**Huntingtin-interacting protein K (I79_003758), Cricetulus griseus**

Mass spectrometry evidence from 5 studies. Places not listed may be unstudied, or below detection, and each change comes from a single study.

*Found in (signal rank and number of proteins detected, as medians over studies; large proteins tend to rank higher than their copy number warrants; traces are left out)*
• CHO-K1 cells — #1100 of 3000 (3 studies, 210 to 2000)
• CHO cells — #660 of 1100 (1 study)
• CHO-K1GS cells — #2900 of 4700 (1 study)

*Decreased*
• day 7 vs day 3 of fed-batch cultivation — CHO-K1 cells from 2 L bioreactor fed-batch cultivations — 1.6x (n=3)